CHLRE_02g110350v5 C2 domain-containing protein in Chlamydomonas reinhardtii

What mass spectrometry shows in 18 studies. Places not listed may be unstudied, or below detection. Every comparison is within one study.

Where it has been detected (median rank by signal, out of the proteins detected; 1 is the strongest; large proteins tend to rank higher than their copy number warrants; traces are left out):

cultured cells [no. 870 of 2700 (16 studies, middle half 760 to 1000)]

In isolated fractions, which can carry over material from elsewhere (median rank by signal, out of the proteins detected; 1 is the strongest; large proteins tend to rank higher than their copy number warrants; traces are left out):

culture medium [no. 29 of 450 (1 study)]
cultured cells, extracellular vesicles [no. 110 of 1400 (1 study)]